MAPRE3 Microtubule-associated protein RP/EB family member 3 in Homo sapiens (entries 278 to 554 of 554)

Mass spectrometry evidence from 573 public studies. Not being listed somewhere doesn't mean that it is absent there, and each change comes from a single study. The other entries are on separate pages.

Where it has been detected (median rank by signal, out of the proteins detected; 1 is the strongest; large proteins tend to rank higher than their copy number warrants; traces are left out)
- diffuse intrinsic pontine glioma cells | #2800 of 4100 (1 study)
- A549-hACE2 cells (Homo sapiens with Severe acute respiratory syndrome coronavirus 2) | #3600 of 6700 (1 study)
- NCI-H929 cells | #4100 of 8500 (1 study)
- iPSC-derived endothelial cells | #3600 of 6700 (1 study)
- CA1 region of hippocampus | #3200 of 5300 (1 study)
- synovial membrane | #3700 of 7000 (1 study)
- KM12 cells | #3700 of 6700 (1 study)
- HPNE cells | #3200 of 4900 (1 study)
- OVCAR-8 cells | #3700 of 6600 (1 study)
- kidney endothelial cells | #4200 of 8500 (1 study)
- MDA-MB-231 cells | #3800 of 7000 (7 studies, 3100 to 5800)
- prostate cancer cells | #4200 of 8400 (2 studies, 3900 to 4400)
- retinal pigment epithelium | #3800 of 7100 (1 study)
- DKFZ-BT66 cells | #3400 of 5700 (1 study)
- astrocytes | #3400 of 5600 (1 study)
- AC16 cells (Homo sapiens with Severe acute respiratory syndrome coronavirus 2) | #3000 of 4400 (1 study)
- astrocytes (Homo sapiens with Severe acute respiratory syndrome coronavirus 2) | #3400 of 5600 (1 study)
- Caco-2 cells (Homo sapiens with Severe acute respiratory syndrome coronavirus 2) | #3600 of 6300 (2 studies, 3400 to 3900)
- endothelial colony forming cells | #4200 of 8300 (1 study)
- Huh7 cells | #4000 of 7700 (4 studies, 3500 to 5200)
- PSN1 cells | #4300 of 8900 (1 study)
- HCT116 cells | #4000 of 7400 (11 studies, middle half 3300 to 4900)
- BJ-5ta cells | #3700 of 6400 (1 study)
- embryonic stem cells | #4400 of 9300 (2 studies, 3400 to 5500)
- PNT1A cells | #3400 of 5300 (1 study)
- pancreatic cancer cells | #3900 of 7000 (2 studies, 3700 to 4100)
- brain microvascular endothelial cells | #3200 of 4900 (1 study)
- IGROV1 cells | #3400 of 5200 (1 study)
- choroid plexus organoids | #3700 of 6300 (1 study)
- A549 cells (Homo sapiens with Influenza B virus) | #3400 of 5300 (1 study)
- 22Rv1 cells | #3500 of 5600 (4 studies, 3400 to 3600)
- urothelial cells | #4100 of 7500 (1 study)
- tonsil | #3300 of 5000 (1 study)
- urothelial cells (Homo sapiens with BK polyomavirus) | #4100 of 7500 (1 study)
- HT-29 cells | #4600 of 9100 (3 studies, 3800 to 5800)
- astrocytes (Homo sapiens with Human immunodeficiency virus 1 with Severe acute respiratory syndrome coronavirus 2) | #3600 of 5600 (1 study)
- neural stem cells | #4400 of 8400 (2 studies, 2500 to 6300)
- induced pluripotent stem cells | #4200 of 7800 (4 studies, 4200 to 6000)
- enteroids | #3800 of 6300 (1 study)
- HPAC cells | #3800 of 6100 (1 study)
- pancreas | #3800 of 6300 (2 studies, 3400 to 4300)
- H4 cells | #3500 of 5100 (1 study)
- OVSAHO cells | #3400 of 5000 (1 study)
- COR-L24 cells | #4500 of 8500 (1 study)
- GSC456 glioblastoma stem cells | #4100 of 7000 (1 study)
- brain endothelial cells | #4600 of 8500 (1 study)
- BLM cells | #4400 of 7700 (1 study)
- DU145 cells | #3900 of 6200 (2 studies, 3900 to 4000)
- MelJuSo cells | #4100 of 6700 (1 study)
- osteosarcoma cells | #4200 of 7100 (1 study)
- SW480 cells | #4600 of 8200 (4 studies, 1300 to 5400)
- SK-MEL-147 cells | #4500 of 8000 (1 study)
- TIG-3 cells | #4200 of 6700 (1 study)
- HAP1 cells | #4400 of 7200 (3 studies, 4000 to 5100)
- AML cells | #4200 of 6600 (1 study)
- DLD-1 cells | #4900 of 8900 (3 studies, 4000 to 5000)
- A431 cells | #4600 of 8000 (2 studies, 4500 to 4700)
- bone marrow plasma cells | #4000 of 5900 (1 study)
- BT-20 cells | #4700 of 8100 (1 study)
- breast | #4200 of 6600 (2 studies, 3400 to 5100)
- HEK293 Flp-In cells | #4800 of 8400 (1 study)
- IMR-90 cells | #4500 of 7500 (1 study)
- iPSC-derived myoblasts | #4000 of 5700 (1 study)
- skin tumor | #4200 of 6500 (1 study)
- LM2 cells | #4600 of 7400 (1 study)
- SNU-C5 cells (Homo sapiens with Escherichia coli) | #5100 of 9100 (1 study)
- SW620 cells | #4800 of 7900 (1 study)
- cancer cell lines | #4600 of 7300 (1 study)
- lymphoma cell lines | #5200 of 9100 (1 study)
- pericytes (Homo sapiens with Severe acute respiratory syndrome coronavirus 2) | #4400 of 6500 (1 study)
- jejunal enteroids | #4500 of 6700 (1 study)
- SNU-C5 cells | #4900 of 8000 (1 study)
- Flp-In 293 cells | #4800 of 7700 (1 study)
- KM12SM cells | #4600 of 6700 (1 study)
- pericytes (Homo sapiens with Human immunodeficiency virus 1 with Severe acute respiratory syndrome coronavirus 2) | #4500 of 6500 (1 study)
- liver metastasis | #4700 of 7000 (1 study)
- SW1463 cells | #5300 of 8600 (1 study)
- renal proximal tubular epithelial cells (Homo sapiens with BK polyomavirus) | #4900 of 7500 (1 study)
- renal proximal tubular epithelial cells | #4900 of 7500 (1 study)
- MCF7 and T47D cells | #4900 of 7400 (1 study)
- MDA-MB-468 cells | #6100 of 11000 (1 study)
- OPM-2 cells | #5300 of 8100 (1 study)
- MIA PaCa-2 cells | #5200 of 7800 (2 studies, 4700 to 5700)
- lentoid bodies | #5500 of 8700 (1 study)
- ovarian tumor | #5200 of 7700 (2 studies, 4200 to 6200)
- SU.86.86 cells | #5500 of 7900 (1 study)
- T-REx-293 cells | #6100 of 8900 (1 study)
- D283 Med cells | #6600 of 9600 (1 study)

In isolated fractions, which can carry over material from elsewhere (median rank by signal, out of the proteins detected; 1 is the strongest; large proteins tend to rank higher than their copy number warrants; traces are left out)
- angular gyrus, Sarkosyl-soluble fraction | #160 of 4000 (1 study)
- substantia nigra, neuromelanin granules | #170 of 1800 (1 study)
- substantia nigra pars compacta, neuromelanin granules | #180 of 1200 (1 study)
- frontal cortex, aggregate-depleted supernatant | #210 of 1500 (1 study)
- cerebral cortex, microvessels | #560 of 6100 (1 study)
- brain, extracellular matrix | #280 of 1200 (1 study)
- frontal cortex, sarkosyl-insoluble fraction | #370 of 2100 (1 study)
- angular gyrus, sarkosyl-insoluble fraction | #700 of 7500 (1 study)
- brain white matter, myelin | #560 of 4600 (1 study)
- retina, extracellular vesicles | #310 of 1300 (1 study)
- brain, extracellular vesicles | #480 of 2400 (2 studies, 270 to 680)
- white matter, extracellular vesicles | #590 of 3500 (1 study)
- brain, sarkosyl-insoluble fraction | #530 of 2500 (1 study)
- brain microvessels, microvessels | #440 of 1600 (1 study)
- spinal cord, synaptoneurosomes | #890 of 5500 (1 study)
- hippocampus, lysis buffer extract | #800 of 4300 (1 study)
- hippocampus, RIPA buffer extract | #900 of 4200 (1 study)
- retina, RIPA buffer extract | #1000 of 4600 (1 study)
- LS1034 cells, culture medium | #1300 of 5700 (1 study)
- cerebral cortex, synaptoneurosomes | #1400 of 5400 (1 study)
- retina, lysis buffer extract | #1300 of 4400 (1 study)
- fibroblasts, cytosol (Homo sapiens with Murine respirovirus) | #1500 of 5900 (1 study)
- HBEC34-KT cells, culture medium | #1400 of 5000 (1 study)
- HEK293F cells, cytoplasm | #1600 of 5700 (1 study)
- fibroblasts, cytosol | #1700 of 6100 (1 study)
- HEK293T cells, microsomes | #1900 of 6400 (1 study)
- engineered vascular tissue, ECM-enriched extract (guanidine) | #2300 of 7800 (1 study)
- engineered vascular tissue, soluble extract | #2400 of 8100 (1 study)

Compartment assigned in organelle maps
- microtubule cytoskeleton | HEK293 cells
- cytosol | SGBS adipocytes

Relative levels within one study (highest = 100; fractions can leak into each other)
- kidney cancer cell lines 100, central nervous system cancer cell lines 94, thyroid cancer cells 77, skin cancer cell lines 75, down to upper aerodigestive tract cancer cell lines 39
- HCC1419 cells 100, MDA-MB-157 cells 70, MCF7 cells 45, HCC38 cells 44, down to CAL-51 cells 17
- cortical neurons 100, neural progenitor cells 3, induced pluripotent stem cells 1
- hepatic stellate cells 100, liver sinusoidal endothelial cells 14, hepatocytes 12
- foreskin fibroblasts 100, embryoid bodies 48, induced pluripotent stem cells 32
- foreskin fibroblasts 100, embryoid bodies 47, embryonic stem cells 39
- foreskin fibroblasts 100, embryoid bodies 42, embryonic stem cells 39
- TT cells 100, COR-L24 cells 33, SU.86.86 cells 13, KYSE-270 cells 2
- iPSC-derived endothelial cells 100, HUVEC 40, induced pluripotent stem cells 10
- SK-N-AS cells 100, CAL-33 cells 99, HEK293T cells 67, Jurkat cells 48
- SNU-387 cells 100, SNU-182 cells 97, HLE cells 96, HLF cells 84, down to Hep3B cells 11
- K562 cells 100, NCI-H1975 cells 71, NCI-H2030 cells 59, LPS141 cells 58, down to Jurkat cells 11
- SNU-387 cells 100, SNU-182 cells 97, HLE cells 97, HLF cells 84, down to Hep3B cells 11
- NIH:OVCAR-3 cells 100, SK-OV-3 cells 99, CaOV3 cells 93, JHOC-5 cells 89, down to OVSAHO cells 41
- fractions of HEK293T cells: whole 100, microsomes 58, REEP5-positive ER membrane vesicles 37

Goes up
- RTCB knockout vs non-targeting control, both pre-treated with interferon alpha — human A549 lung adenocarcinoma cells pre-treated with interferon alpha — quantified only in RTCB KO (n=4)
- bleomycin (60 ug/mL, 72 h) vs DMSO control — human A549 lung adenocarcinoma cells — 2.3x (n=5)
- cisplatin vs dimethylformamide vehicle — human A549 lung carcinoma cells — 1.5x (n=5)
- SARS-CoV-2 infection (24 h) vs mock — human Calu-3 cells — 1.8x (n=3)
- hESC-macrophage engraftment vs no macrophages, day 3 — engineered cardiac microtissues from human embryonic stem cell-derived cardiomyocytes and fibroblasts — 1.6x (n=7)
- day 43 vs day 0 of differentiation — human cerebral organoids derived from stem cells — 1.5x (n=4)
- day 70 vs day 0 of differentiation — human cerebral organoids derived from stem cells — 2.2x (n=4)
- day 120 vs day 0 of differentiation — human cerebral organoids derived from stem cells — 2.4x (n=4)
- doxycycline-induced EWSR1-ERG knockdown vs untreated — human CHLA-25 Ewing sarcoma cells with doxycycline-inducible EWSR1-ERG shRNA — 1.7x (n=3)
- neurons vs neural progenitor cells — cortical neurons differentiated from human induced pluripotent stem cells vs neural progenitor cells differentiated from human induced pluripotent stem cells — 27x (n=6)
- cortical organoids (IDMA medium) vs undifferentiated iPSCs — 10-week cortical organoids differentiated from human induced pluripotent stem cells vs human induced pluripotent stem cells (UCLiOO017-A-1 line) — quantified only in IDMA organoid (n=3)
- cortical organoids (BrainPhys medium) vs undifferentiated iPSCs — 10-week cortical organoids differentiated from human induced pluripotent stem cells vs human induced pluripotent stem cells (UCLiOO017-A-1 line) — quantified only in BrainPhys organoid (n=3)
- FBL knockdown vs scrambled control, 96 h — cultured human cells — 1.3x (n=3)
- 14 days of differentiation (PBS) vs undifferentiated — human neural stem cells differentiated in culture for 14 days vs human neural stem cells in culture — 6.8x (n=3)
- 30 days of differentiation vs undifferentiated stem cells — human neocortex-derived neuroepithelial stem cell cultures — 3.3x (n=3)
- 90 days of differentiation vs undifferentiated stem cells — human neocortex-derived neuroepithelial stem cell cultures — 2.9x (n=3)
- 120 days of differentiation vs undifferentiated stem cells — human neocortex-derived neuroepithelial stem cell cultures — 4.1x (n=2)
- rosiglitazone vs solvent control — adipocytes differentiated in culture from stromal vascular fraction cells of human subcutaneous adipose tissue — 1.7x (n=7)
- embryoid bodies vs iPSCs — embryoid bodies differentiated from human hi12 iPSCs vs human hi12 induced pluripotent stem cells — 1.5x (n=3)
- polychromatophilic stage vs late basophilic stage — FACS-sorted erythroid cells from in vitro differentiation of human CD34+ hematopoietic stem and progenitor cells — 2x (n=4)
- doxycycline-induced EWSR1-ERG knockdown vs untreated — human EW-3 Ewing sarcoma cells with doxycycline-inducible EWSR1-ERG shRNA — 1.7x (n=3)
- 5 µM FRB44 vs untreated — patient-derived GNS166 glioma stem cells cultured as adherent neural stem cell cultures — 2.3x (n=4)
- 5 µM FRB56 vs untreated — patient-derived GNS166 glioma stem cells cultured as adherent neural stem cell cultures — 2.7x (n=4)
- YRDC knockdown vs control knockdown, both in high threonine medium — human GSC456 glioblastoma stem cells — 1.6x (n=4)
- gefitinib-resistant HCC827/GR vs parental HCC827 — human HCC827 lung adenocarcinoma cells — 1.9x (n=3)
- TGFB1 (10 ng/mL, 48 h) vs untreated — human HCCLM3 hepatocellular carcinoma cells — 1.5x (n=3)
- COX6B1 knockout vs wild type — human HEK293 cells — 1.6x (n=3)
- ATP5F1B knockout vs wild type — human HEK293 cells — 2x (n=3)
- SDHA knockout vs control — human HEK293 cells — 1.7x (n=3)
- chronic heat stress 39 °C for 4 days vs 37 °C, Hsp90α knockout — human HEK293T cells — 2.1x (n=3)
- chronic heat stress 39 °C for 4 days vs 37 °C, Hsp90β knockout — human HEK293T cells — 2x (n=3)
- miR-34a vs negative control siRNA — human HEK293T cells — 1.3x (n=5)
- abasic-modified miR-34a vs negative control siRNA — human HEK293T cells — 1.3x (n=5)
- follistatin vs untreated — human embryonic stem cell-derived skeletal muscle myotubes (GENEA016 line) differentiated in culture — 1.9x (n=3)
- miR-940 overexpression vs control pre-miR transfection — human HT-1080 fibrosarcoma cells — 2x (n=4)
- ionizing radiation-induced senescence vs proliferating cells — human hTERT RPE-1 retinal pigment epithelial cells — 2.8x (n=4)
- day 7 vs day 0 of differentiation — human imBMEP-A immortalized bone marrow erythroid progenitor cells — 13x (n=8)
- replicative senescent vs proliferative, both ATP-supplemented — NP-40-insoluble fraction of human IMR90 lung fibroblasts — 1.8x (n=4)
- replicative senescent vs proliferative — NP-40-soluble fraction of human IMR90 lung fibroblasts — 1.7x (n=4)
- replicative senescent vs proliferative, both ATP-supplemented — NP-40-soluble fraction of human IMR90 lung fibroblasts — 1.7x (n=4)
- replicative senescent vs proliferative — total lysate of human IMR90 lung fibroblasts — 1.5x (n=4)
- Inflachromene (5 days) vs untreated — proliferative early-passage human IMR90 lung fibroblasts — 2.3x (n=3)
- Ngn2-induced neurons (18 days) vs hiPSCs — human hiPSC-derived Ngn2-induced neurons vs human hiPSCs — 97x (n=2)
- day 1 vs day 0 of neuronal differentiation — H9 human embryonic stem cells differentiating into induced neurons by NGN2 induction — 1.6x (n=2)
- day 2 vs day 0 of neuronal differentiation — H9 human embryonic stem cells differentiating into induced neurons by NGN2 induction — 2.3x (n=2)
- day 4 vs day 0 of neuronal differentiation — H9 human embryonic stem cells differentiating into induced neurons by NGN2 induction — 2.1x (n=2)
- day 6 vs day 0 of neuronal differentiation — H9 human embryonic stem cells differentiating into induced neurons by NGN2 induction — 1.9x (n=2); this study has 3 more such comparisons
- 9 days of differentiation vs undifferentiated iPSCs — human iPSC-derived NGN2-induced glial-free excitatory neurons (igNeurons) differentiated from iPSCs — 13x (n=3)
- day 15 vs day 9 of differentiation — human iPSC-derived NGN2-induced glial-free excitatory neurons (igNeurons) differentiated from iPSCs — 1.7x (n=3)
- day 40 neurons vs undifferentiated iPSCs — human iPSC-derived NGN2-induced glial-free excitatory neurons (igNeurons) differentiated from iPSCs — 51x (n=3)
- day 7 of neuronal induction vs undifferentiated iPSCs — human iPSC-derived cells carrying doxycycline-inducible NGN2, cultured feeder-free — 14x (n=3)
- day 14 of neuronal induction vs undifferentiated iPSCs — human iPSC-derived cells carrying doxycycline-inducible NGN2, cultured feeder-free — 18x (n=3)
- day 60 vs day 5 of maturation, wild type — human iPSC-derived cardiomyocytes — 8.9x (n=3)
- day 60 vs day 5 of maturation, cTnC D65A mutant — human iPSC-derived cardiomyocytes — 10x (n=3)
- iPSC-derived endothelial cells (day 21) vs undifferentiated iPSCs — human iPSC-derived endothelial cells vs human induced pluripotent stem cells — 7.7x (n=3)
- day 17 of differentiation vs day 0 — human induced pluripotent stem cells differentiated into keratinocytes in culture — quantified only in Day 17 (n=5)
- passage 0 vs day 17 of differentiation — human induced pluripotent stem cells differentiated into keratinocytes in culture — 2.1x (n=5)
- day 3 of neuronal differentiation vs undifferentiated iPSCs — human KOLF2.1J iPSCs differentiated into neurons in culture — 2.8x (n=5)
- day 7 of neuronal differentiation vs undifferentiated iPSCs — human KOLF2.1J iPSCs differentiated into neurons in culture — 7.4x (n=5)
- day 10 of neuronal differentiation vs undifferentiated iPSCs — human KOLF2.1J iPSCs differentiated into neurons in culture — 20x (n=5)
- day 14 of neuronal differentiation vs undifferentiated iPSCs — human KOLF2.1J iPSCs differentiated into neurons in culture — 31x (n=5); this study has 2 more such comparisons
- day 4 of differentiation vs day 0 iPSCs — human Ff-I01 iPSCs differentiated into hepatocyte-like cells in 2D culture — 2.2x (n=2)
- day 9 of differentiation vs day 0 iPSCs — human Ff-I01 iPSCs differentiated into hepatocyte-like cells in 2D culture — 1.8x (n=3)
- day 21 of differentiation vs day 0 iPSCs — human Ff-I01 iPSCs differentiated into hepatocyte-like cells in 2D culture — 2.3x (n=3)
- erdafitinib-resistant vs parental — human JMSU1 bladder cancer cells — 4x (n=3)
- PMA vs untreated, in SNORD127-inactivated cells — human K562 cells with SNORD127 gene inactivated — 2.6x (n=3)
- LIN28A shRNA knockdown vs scrambled shRNA — human imatinib-resistant ImR K562 cells transduced with shRNA — 1.5x (n=3)
- 50 µM forskolin (24 h) vs ethanol solvent control — human KGN granulosa tumor cells — 1.6x (n=3)
- differentiation day 2 (48 h) vs proliferating myoblasts (day -1) — immortalized human KM155C25 skeletal muscle satellite cells — 1.5x (n=3)
- differentiation day 3 (72 h) vs proliferating myoblasts (day -1) — immortalized human KM155C25 skeletal muscle satellite cells — 3x (n=3)
- differentiation day 4 (96 h) vs proliferating myoblasts (day -1) — immortalized human KM155C25 skeletal muscle satellite cells — 4x (n=3)
- day 15 of differentiation vs day 0, wild type — human LUHMES cells differentiated towards neurons in culture — quantified only in WT day 15 (n=3)
- TGF-β1 (10 days) vs untreated — human MCF10A cells — 1.4x (n=2)
- ruxolitinib vs untreated, both in hypoxia (1% O2) — mitochondria isolated from human MCF-7 cells — 2.5x
- CD44 siRNA knockdown vs control — human MDA-MB-231 breast cancer cells — 1.3x (n=3)
- palbociclib (7 days) vs DMSO, in serum-containing medium — human MDA-MB-231 breast cancer cells — 2.2x (n=2)
- palbociclib (7 days) vs DMSO, serum-free medium for the last 24 h — human MDA-MB-231 breast cancer cells — 2.1x (n=3)
- radioresistant vs parental (radiosensitive) — human MDA-MB-231 triple-negative breast cancer cells — quantified only in radioresistant (n=3)
- differentiation time point 10 vs time point 1 — human iPSC-derived patterned motor neurons — 13x (n=2)
- CAF-induced MDSC vs immature dendritic cells — monocyte-derived myeloid cells from healthy human blood donors — quantified only in CAF-induced MDSC (n=3)
- neural progenitor cells vs pluripotent stem cells — neural progenitor cells differentiated from human induced pluripotent stem cells vs human induced pluripotent stem cells — 2.2x (n=6)
- 3 nM carfilzomib (16 h) vs DMSO — human OPM2 multiple myeloma cells — 1.6x (n=3)
- PC3 prostate cancer cells vs benign RWPE-1 cells, both in MEM — human PC3 prostate cancer cells vs human RWPE-1 benign prostate epithelial cells — 1.7x (n=3)
- day 8 vs day 0 of neuronal induction, 2D culture — human ReNcell neural stem cells differentiated into neurons — 2.1x (n=2)
- day 18 vs day 0 of neuronal induction, 2D culture — human ReNcell neural stem cells differentiated into neurons — 3.2x (n=2)
- day 8 vs day 0 of neuronal induction, 3D culture — human ReNcell neural stem cells differentiated into neurons — 1.6x (n=2)
- differentiated vs undifferentiated, wild type — human SH-SY5Y neuroblastoma cells — 3.4x (n=3)
- FT671 vs DMSO, undifferentiated — human SH-SY5Y neuroblastoma cells — 1.7x (n=3)
- retinoic acid then retinoic acid plus TPA in 10% FBS for 6 days vs undifferentiated — human SH-SY5Y neuroblastoma cells — 1.6x (n=3)
- retinoic acid in 3% FBS for 6 days vs undifferentiated — human SH-SY5Y neuroblastoma cells — 1.6x (n=3)
- retinoic acid then retinoic acid plus TPA in 3% FBS for 6 days vs undifferentiated — human SH-SY5Y neuroblastoma cells — 1.8x (n=3)
- differentiation for 10 days vs undifferentiated, wild type — human SH-SY5Y neuroblastoma cells — 1.6x (n=3)
- MZ1-resistant vs parental — human SUM159 breast cancer cells — 1.7x (n=4)
- hypoxia vs normoxia, both at pH 6.4 — human SW1222 colorectal cancer cells — 1.7x (n=3)
- acidic pH 6.4 vs pH 7.4, both in hypoxia — human SW1222 colorectal cancer cells — 2.2x (n=3)
- day 90 vs day 60 — intact dorsal forebrain-enriched telencephalic organoids grown from human H9 embryonic stem cells — 1.4x (n=3)
- 2% DMSO vs N2B27 medium without DMSO — human naive pluripotent stem cells differentiated in 2D culture toward trophectoderm — 3.2x
- temozolomide for 3 days vs untreated — human U251 glioblastoma cells under continuous temozolomide treatment — 1.6x (n=5)
- temozolomide for 6 days vs untreated — human U251 glioblastoma cells under continuous temozolomide treatment — 1.5x (n=5)
- IFN-γ (24 h) vs untreated control at 24 h — human U-2 OS osteosarcoma cells — quantified only in IFN-γ 24 h (n=3)
- 1 nM R1881 for 28 h vs DMSO — human VCaP prostate cancer cells after 2 days in hormone-deprived medium — 1.6x (n=3)

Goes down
- development group (neonates and infants) vs children and adults — brain microvessels isolated from post-mortem human cortex — 3x (n=10)
- STIL vs FOXJ1-negative epithelium — laser-microdissected epithelial cells from human fallopian tube lesions and high-grade serous carcinoma — 2.1x (n=8)
- p53 signature vs FOXJ1-negative epithelium — laser-microdissected epithelial cells from human fallopian tube lesions and high-grade serous carcinoma — 1.8x (n=5)
- invasive carcinoma vs FOXJ1-negative epithelium — laser-microdissected epithelial cells from human fallopian tube lesions and high-grade serous carcinoma — 4x (n=6)
- indisulam (24 h) vs DMSO — human HCT116 cells — 1.6x (n=6)
- MG132 vs DMSO in complete medium — human HEK293T cells — 1.5x (n=4)
- Torin vs untreated, in quintuple ER-phagy receptor knockout — day-12 induced neurons derived from human H9 embryonic stem cells — 1.4x (n=3)
- iPSC 201B7 vs parental dermal fibroblasts — human induced pluripotent stem cells 201B7 vs human dermal fibroblasts HDF1388 in culture — 1.7x (n=3)
- lesional psoriasis skin vs healthy control skin — laser-microdissected inner epidermis (excluding stratum corneum) of human skin biopsies — 2.3x (n=8)
- HSV-1 (MOI 1, 5 days) vs mock infection — human iPSC-derived (KOLF2.1J) neurons differentiated for 21 days — 1.5x (n=3)
- imatinib-resistant ImR vs parental K562, both drug-free — human K562 chronic myeloid leukemia cells and their imatinib-resistant derivative ImR — 2.7x (n=4)
- fibrotic honeycomb airways vs non-fibrotic control airways — airway cells laser-microdissected from human lung tissue sections — 1.7x (n=6)
- day 120 vs day 40 in hSYN1::dTomato+ neurons — hSYN1::dTomato-positive cells FACS-sorted from telencephalic organoids grown from human H9 dual reporter stem cells — 1.4x (n=3)
- 7 days after wounding vs 1 day after wounding — full-thickness skin biopsies from leg wounds of healthy older adults — 1.5x (n=14)

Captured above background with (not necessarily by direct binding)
- CDK5RAP2 pull-down vs no-antibody control — centrosome-bait immunoprecipitates from iPSC-derived human neurons (day 40) — quantified only in CDK5RAP2 (n=4)

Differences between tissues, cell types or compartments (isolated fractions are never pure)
- primary adipocytes vs stromal vascular fraction — Homo sapiens — 1.6x higher (n=7)
- density fraction 7 (mitochondria-enriched EVs) vs fraction 4 (endo-lysosomal-enriched EVs) — extracellular vesicles isolated by density gradient from postmortem brain tissue of individuals with Alzheimer's disease — 1.6x lower (n=8)
- membrane/organelle fraction vs cytosol, resting cells — Homo sapiens CD4+ T cells — 3.3x lower (n=3)
- isolated cerebral vessels vs bulk cortical tissue — cortical brain tissue of healthy adult humans — 10x lower (n=4)
- cortical plate vs ventricular zone — microdissected layers of human developing neocortex — 12x higher (n=4, technical repeats)
- FOXJ1-positive vs FOXJ1-negative epithelium — laser-microdissected epithelial cells from human fallopian tube lesions and high-grade serous carcinoma — 3.3x higher (n=25)
- fibroblasts vs iPSCs — Homo sapiens — 3.1x higher (n=3)
- foreskin fibroblasts vs H9 embryonic stem cells — Homo sapiens — 2.6x higher (n=3)
- foreskin fibroblasts vs HS980 embryonic stem cells — Homo sapiens — 2.5x higher (n=3)
- nuclear fraction vs cytoplasmic fraction — Homo sapiens HEK293F cells — 3.8x lower (n=4)
- microsomes vs cell lysate — human HEK293T cells expressing cleavable epitope-tagged REEP5 — 1.8x lower (n=3)
- hepatic stellate cells vs hepatocytes — Homo sapiens — 8.6x higher (n=3)
- HepG2 cells vs PH5CH hepatocytes — Homo sapiens — 2.3x lower (n=3)
- HLE cells vs PH5CH hepatocytes — Homo sapiens — 3.3x higher (n=3)
- neurites vs somata, wild-type ZNF804A — Homo sapiens iPSC-derived cortical neurons — 1.7x higher (n=5)
- KURAMOCHI vs NIHOVCAR3 cells — Homo sapiens — 1.6x lower (n=6)
- KURAMOCHI vs CAOV3 cells — Homo sapiens — 1.5x lower (n=6)
- hSYN1::dTomato+ neurons vs SOX2::EGFP+ progenitors at day 40 — Homo sapiens — 3.4x higher (n=3)
- hSYN1::dTomato+ neurons vs SOX2::EGFP+ progenitors at day 60 — Homo sapiens — 2.6x higher (n=3)
- hSYN1::dTomato+ neurons vs SOX2::EGFP+ progenitors at day 90 — Homo sapiens — 2x higher (n=3)
- hSYN1::dTomato+ neurons vs SOX2::EGFP+ progenitors at day 120 — Homo sapiens — 2.1x higher (n=3)
- islets vs exocrine tissue, non-pregnant — Homo sapiens — 3.6x higher (n=6)
- whole adipose tissue vs stromal vascular fraction — Homo sapiens — 1.8x higher (n=7)

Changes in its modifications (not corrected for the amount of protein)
- S162 phosphorylation (Q9UPY8): CT45 siRNA vs control siRNA, untreated — human 59M ovarian cancer cells — 1.7x lower (n=4)
- S162 phosphorylation (Q9UPY8): long-term estrogen-deprived (LTED) cells in their own estrogen-free medium vs parental cells in normal medium — human MCF7 breast cancer cells — 7.2x higher (n=3)
- S162 phosphorylation (Q9UPY8): USP7 inhibitor (4 h) vs untreated — human retinal pigment epithelial cells — 1.6x lower (n=2)
- S162 phosphorylation (Q9UPY8): okadaic acid vs untreated — human retinal pigment epithelial cells — 1.5x lower (n=3)
- S176 phosphorylation (Q9UPY8): 10% serum (10 min) vs untreated — human cardiac myocytes (HCM) in culture — 6.3x lower (n=4)